# Protein IVY1 (IVY1) in Saccharomyces cerevisiae [Q04934]

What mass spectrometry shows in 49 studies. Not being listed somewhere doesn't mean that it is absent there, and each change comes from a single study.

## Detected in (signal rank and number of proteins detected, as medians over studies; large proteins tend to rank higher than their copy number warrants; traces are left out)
colonies: rank 1400 of 2500 (1 study)
cultured cells: rank 1700 of 3800 (37 studies, middle half 1200 to 2300)

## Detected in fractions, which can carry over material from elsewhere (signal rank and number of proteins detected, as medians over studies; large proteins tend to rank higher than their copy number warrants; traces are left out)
cultured cells, vacuoles: rank 460 of 2000 (1 study)

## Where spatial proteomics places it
vacuole: yeast cells

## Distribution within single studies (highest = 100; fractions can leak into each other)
fractions of cultured cells: 6,000 g pellet 100, 12,000 g pellet 49, 3,000 g pellet 28, 1,000 g pellet 18, down to cytosol 3

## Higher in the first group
wild-type Saccharomyces cerevisiae cells grown in SCD medium; tunicamycin (4 h) vs untreated, in rpn4 deletion cells: 1.7-fold (n=4)
Saccharomyces cerevisiae chemostat cultures at dilution rate 0.2 per hour; nitrogen limitation (C/N 30) vs carbon limitation: 1.3-fold (n=2)
Saccharomyces cerevisiae chemostat cultures at dilution rate 0.2 per hour; nitrogen limitation (C/N 50) vs carbon limitation: 1.6-fold (n=2)
Saccharomyces cerevisiae cells; ethanol vs glucose as carbon source, wild type: 1.6-fold (n=4)
haploid Saccharomyces cerevisiae cells grown in SCD medium; prior heat shock vs no heat shock, 1 h glucose starvation: 1.6-fold (n=4)
mitochondria isolated from Saccharomyces cerevisiae YPH499 cells; 37 °C vs 23 °C in wild type: 2.5-fold (n=4)

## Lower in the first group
glucose-limited chemostat cultures of Saccharomyces cerevisiae CEN.PK113-7D; two-compartment scale-down system with glucose gradients vs single well-mixed chemostat: 1.5-fold (n=18)

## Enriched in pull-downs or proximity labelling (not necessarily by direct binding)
anti-V5 pull-downs of V5-Pdr3 from W303 yeast cells vs anti-V5 pull-downs from W303 yeast cells (no V5 tag control); V5-Pdr3 pull-down vs untagged control, both under import stress: 4.8-fold (n=2)

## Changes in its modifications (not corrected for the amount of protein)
S12 phosphorylation (Q04934): Saccharomyces cerevisiae cells grown in SD medium; 8 days of starvation vs exponential growth, both untreated: 2.8-fold higher (n=3)
S12 phosphorylation (Q04934): Saccharomyces cerevisiae cells grown in SD medium; heat shock vs exponential growth, both untreated: 2.7-fold higher (n=3)
S12 phosphorylation (Q04934): Saccharomyces cerevisiae wild-type cells grown in synthetic dextrose complete medium; nitrogen starvation vs exponential growth, wild type: 2-fold lower (n=6)
S15 phosphorylation (Q04934): Saccharomyces cerevisiae BY4741 cells; starvation vs exponential growth: 1.8-fold lower (n=2)
S32 phosphorylation (Q04934): Saccharomyces cerevisiae cells grown in SD medium; heat shock vs exponential growth, both untreated: 2.3-fold higher (n=3)
S410 phosphorylation (Q04934): Saccharomyces cerevisiae wild-type cells grown in synthetic dextrose complete medium; nitrogen starvation vs exponential growth, wild type: 1.5-fold lower (n=6)
S410 phosphorylation (Q04934): Saccharomyces cerevisiae BY4741 cells; starvation vs exponential growth: 2.9-fold higher (n=2)
S419 phosphorylation (Q04934): Saccharomyces cerevisiae wild-type cells grown in synthetic dextrose complete medium; nitrogen starvation vs exponential growth, wild type: 14-fold lower (n=6)
S55 phosphorylation (Q04934): Saccharomyces cerevisiae wild-type cells grown in synthetic dextrose complete medium; nitrogen starvation vs exponential growth, wild type: 2-fold higher (n=6)
S55 phosphorylation (Q04934): Saccharomyces cerevisiae BY4741 cells; starvation vs exponential growth: 2.3-fold higher (n=2)
S59 phosphorylation (Q04934): Saccharomyces cerevisiae cells grown in SD medium; 8 days of starvation vs exponential growth, both untreated: 6.1-fold higher (n=3)
S59 phosphorylation (Q04934): Saccharomyces cerevisiae BY4741 cells; starvation vs exponential growth: 2.2-fold higher (n=2)
S85 phosphorylation (Q04934): Saccharomyces cerevisiae BY4741 cells; starvation vs exponential growth: 2.1-fold higher (n=2)
S88 phosphorylation (Q04934): Saccharomyces cerevisiae wild-type cells grown in synthetic dextrose complete medium; nitrogen starvation vs exponential growth, wild type: 2.2-fold higher (n=6)
T424 phosphorylation (Q04934): W303 Saccharomyces cerevisiae cells synchronized in G1 with alpha factor and released; nocodazole mitotic arrest (90 min) vs early S-phase (30 min) after release from G1: 3-fold higher (n=3)
T424 phosphorylation (Q04934): Saccharomyces cerevisiae BY4741 cells; starvation vs exponential growth: 6.1-fold lower (n=2)
T6 phosphorylation (Q04934): Saccharomyces cerevisiae wild-type cells grown in synthetic dextrose complete medium; nitrogen starvation vs exponential growth, wild type: 1.5-fold higher (n=6)